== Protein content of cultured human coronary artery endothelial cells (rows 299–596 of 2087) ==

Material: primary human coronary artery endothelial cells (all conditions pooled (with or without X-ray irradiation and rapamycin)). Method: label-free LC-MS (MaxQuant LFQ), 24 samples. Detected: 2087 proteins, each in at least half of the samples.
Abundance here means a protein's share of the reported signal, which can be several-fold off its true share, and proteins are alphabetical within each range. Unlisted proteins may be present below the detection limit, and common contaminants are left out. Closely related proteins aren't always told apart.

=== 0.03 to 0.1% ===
ACO2
ACOT7
ACOT9
ACTR1A
ACTR2
ADH5
AGPS
AHCY
AK2
AK3
AKAP12
AKR1A1
AKR1B1
ALDH18A1
ALDH1A1
ALDH2
ALDH7A1
ANP32B
ANXA3
ANXA6
AP2A2
AP2B1
APEX1
APRT
ARCN1
ARF1
ARF4
ARL6IP5
ARPC1B
ARPC3
ARPC5
ATL3
ATP1A1
ATP6V1A
BANF1
BCAT1
BTF3
CAPN1
CAPNS1
CAPRIN1
CAPZA1
CAST
CBX3
CCT5
CCT7
CD81
CDC37
CDC42
CNN3
COL8A1
COPA
COPB1
COPB2
COPE
COPZ1
CORO1B
CORO1C
COTL1
CPSF6
CTNNB1
CTNND1
CTSA
CTSC
CUL4B
CYCS
DDB1
DDOST
DDT/DDTL
DDX5
DHX9
DLST
DPYSL3
DSTN
DYNC1I2
DYNLRB1
ECE1
ECI2
EHD4
EIF2S1
EIF2S3/EIF2S3B
EIF3B
EIF3G
EIF3M
EIF4H
EIF6
ENG
EPRS1
ERAP2
ERO1A
ERP29
ESD
ESYT1
ETFB
EZR
FABP5
FASN
FBL
FBLIM1
FDXR
FH
FKBP10
FKBP2
FN1
G6PD
GARS1
GATD3
GBE1
GLB1
GLO1
GNB1
GNB2
GNG12
GNS
GPX1
GRHPR
GRPEL1
GSTK1
GSTO1
H2AX/H2AC1/H2AC21
H3-3A
HDGF
HDLBP
HIBADH
HINT1
HK1
HMGA1
HMGB1
HMGCL
HNRNPA0
HNRNPAB
HNRNPF
HNRNPH1
HNRNPM
HNRNPR
HSD17B10
HSPA1B/HSPA1A
HSPA4
HSPG2
ICAM2
IFI16
IGFBP7
ILF3
ITGA5
KPNB1
KTN1
LASP1
LETM1
LMAN1
LMNB1
LMNB2
LRPPRC
LSM2
LTA4H
MACF1
MANF
MAP1B
MAP4
MAT2A
MATR3
MCFD2
MOGS
MTPN
NACA
NAGK
NANS
NIPSNAP1
NNMT
NPC2
NPEPPS
NUCB1
NUCB2
OTUB1
P4HA1
P4HA2
PA2G4
PABPC1
PALM2AKAP2
PCBP1
PCBP2
PDIA5
PDLIM5
PDLIM7
PECAM1
PITRM1
PLIN3
PMPCA
PON2
PPP1R14B
PRKDC
PRMT1
PROCR
PRPF19
PSMA1
PSMA3
PSMB3
PSMB5
PSMC1
PSMC3
PSMC4
PSMC5
PSMC6
PSMD1
PSMD11
PSMD13
PSMD2
PSMD7
PSME2
PTGES3
PYGB
RAB11B/RAB11A
RAB5C
RAB6A/RAB6B
RAB7A
RAC1
RANBP1
RAP1B/RAP1BL
RBBP4
RCN2
RECQL
RHOA
RHOC
RPL13A/RPL13AP3
RPL15
RPL18A
RPL24
RPL26L1/RPL26
RPL27
RPL32
RPL36
RPL38
RPN2
RPS15
RPS15A
RPS18
RPS19
RPS20
RPS21
RPS23
RPS24
RPS26
RPS27L/RPS27
RPS4X
RPS9
RSU1
RTCB
RTN4
RTRAF
RUVBL1
SCARB2
SCP2
SEC22B
SEC23A
SEC24D
SEC31A
SERPINB6
SFPQ
SHMT2
SLC25A6
SND1
SNRPD1
SNRPD2
SNRPD3
SNRPN/SNRPB
SPARC
SRI
SRP14
SRP9
SSB
ST13/ST13P5/ST13P4
STX7
SWAP70
TCP1
THBS1
TMED10
TMOD3
TNPO1
TPM1
TPT1
TRIM28
TSN
TUBB2B
TWF2
U2AF2
UBE2L3
VDAC2
VPS29
VPS35
XRCC5
ZYX

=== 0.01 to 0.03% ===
AHNAK2
DDAH2
FARSB
KIF5B
KRT19
PHB1
PSMB4
SNRPE
SSBP1